== Rhizobium favelukesii glgC – Glucose-1-phosphate adenylyltransferase ==

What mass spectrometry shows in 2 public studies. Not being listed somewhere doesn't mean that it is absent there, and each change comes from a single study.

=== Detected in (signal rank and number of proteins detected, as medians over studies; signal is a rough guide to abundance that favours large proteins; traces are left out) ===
- cultured cells; no. 170 of 3300 (1 study)

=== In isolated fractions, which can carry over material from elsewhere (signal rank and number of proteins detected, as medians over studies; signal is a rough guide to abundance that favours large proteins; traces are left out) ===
- cultured cells, cytosol; no. 300 of 1800 (1 study)
- cultured cells, membranes; no. 720 of 2800 (1 study)